# Raly, RALY heterogeneous nuclear ribonucleoprotein, Rattus norvegicus

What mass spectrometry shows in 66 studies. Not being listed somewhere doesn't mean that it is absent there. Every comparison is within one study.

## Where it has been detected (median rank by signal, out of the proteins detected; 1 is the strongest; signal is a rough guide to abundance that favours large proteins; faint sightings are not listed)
R28 cells; no. 180 of 4200 (1 study)
INS-1 cells; no. 290 of 5000 (1 study)
heart primordium; no. 400 of 7200 (1 study)
primitive heart tube; no. 500 of 7100 (1 study)
atrial cardiomyocytes; no. 410 of 4400 (1 study)
thymus; no. 380 of 3800 (1 study)
oligodendrocyte precursor cells; no. 460 of 3400 (1 study)
astrocytes; no. 610 of 3700 (1 study)
NR8383 cells; no. 840 of 6000 (1 study)
glomerulus; no. 1100 of 6200 (1 study)
cultured neuronal cells; no. 1100 of 6300 (1 study)
spermatocytes; no. 950 of 4300 (1 study)
Sertoli cells; no. 1000 of 4400 (1 study)
bone marrow mesenchymal stromal cells; no. 1300 of 7300 (1 study)
INS-1E cells; no. 1200 of 6300 (2 studies, 480 to 2000)
cardiomyocytes; no. 1200 of 4700 (2 studies, 740 to 1700)
biotube graft; no. 720 of 1600 (1 study)
lung; no. 1600 of 7600 (2 studies, 1200 to 2100)
spermatids; no. 1200 of 4200 (1 study)
cortical neurons; no. 1300 of 4700 (1 study)
testis; no. 1300 of 4400 (2 studies, 1200 to 1400)
kidney; no. 1500 of 6200 (4 studies, 1000 to 2200)
ovary; no. 1000 of 2400 (1 study)
submandibular gland; no. 1400 of 4700 (1 study)
prostate; no. 1300 of 3900 (1 study)
heart; no. 1500 of 4600 (5 studies, 1200 to 2400)
kidney tubules; no. 1900 of 5900 (1 study)
neurointermediate lobe of pituitary; no. 2200 of 7400 (2 studies, 1800 to 2500)
nucleus accumbens; no. 1900 of 5900 (2 studies, 1000 to 2800)
heart left ventricle; no. 1500 of 3400 (3 studies, 1000 to 1800)
left ventricle; no. 2000 of 5400 (1 study)
right atrium; no. 2000 of 5700 (1 study)
frontal cortex; no. 2200 of 6700 (1 study)
left atrium; no. 2100 of 5600 (1 study)
cerebellum molecular layer; no. 2000 of 5100 (1 study)
right ventricle; no. 2000 of 5300 (1 study)
trigeminal ganglion; no. 2000 of 4800 (1 study)
PC12 cells; no. 1800 of 3700 (2 studies, 980 to 2600)
colon; no. 1300 of 1800 (1 study)
hippocampus; no. 2200 of 5600 (5 studies, 940 to 3000)
brain; no. 2300 of 5400 (2 studies, 1500 to 3100)
liver; no. 1800 of 3600 (8 studies, middle half 1600 to 2000)
cardiomyocyte-neuron co-culture; no. 1600 of 2500 (1 study)
skeletal muscle; no. 1900 of 3400 (1 study)
cerebellar white matter; no. 2400 of 4900 (1 study)
RCS cells; no. 2000 of 3400 (1 study)
cerebral cortex; no. 2400 of 3900 (1 study)
medial amygdala; no. 2900 of 4500 (1 study)
medial prefrontal cortex; no. 3000 of 4500 (1 study)
spinal cord; no. 3800 of 6700 (2 studies, 2700 to 4800)

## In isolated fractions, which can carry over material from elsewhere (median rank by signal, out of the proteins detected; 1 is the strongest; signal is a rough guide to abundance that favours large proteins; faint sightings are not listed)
forebrain, nucleus; no. 44 of 850 (1 study)
INS-1E cells, nucleus; no. 490 of 9300 (1 study)
right ventricle, mitochondria; no. 520 of 2500 (1 study)
L6 myoblasts, membranes; no. 1000 of 6200 (1 study)
brain, synaptic vesicles; no. 940 of 3200 (1 study)
liver, microsomes; no. 1400 of 5400 (1 study)
INS-1E cells, membranes; no. 2100 of 9300 (1 study)

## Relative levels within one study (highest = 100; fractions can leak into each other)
lung 100, testis 84, kidney 75, skeletal muscle 49
fractions of INS-1E cells: nucleus 100, whole 12, membranes 10, cytoplasm 2

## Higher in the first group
rat alveolar macrophage NR8383 cells | iE-DAP with CDX vs iE-DAP alone | 1.5x (n=4)

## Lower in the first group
membrane-enriched fraction of rat L6 myoblast cell line differentiated into myotubes | 3 days of differentiation vs undifferentiated myoblasts | 1.5x (n=3)
membrane-enriched fraction of rat L6 myoblast cell line differentiated into myotubes | 7-day myotubes vs undifferentiated myoblasts | 1.5x (n=3)

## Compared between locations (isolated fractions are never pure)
Rattus norvegicus INS-1E cells | cytoplasm vs total lysate | 6.3x lower (n=3)
Rattus norvegicus INS-1E cells | nucleus vs total lysate | 7.8x higher (n=3)
Rattus norvegicus | tubules vs glomeruli, after ex vivo perifusion | 2.2x lower (n=3)

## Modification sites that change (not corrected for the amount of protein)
S293 phosphorylation (E9PTI6): rat cardiac cells in an in vitro model of myocardial hypertrophy and fibrosis | myocardial hypertrophy and fibrosis model vs control | 3.6x higher (n=3)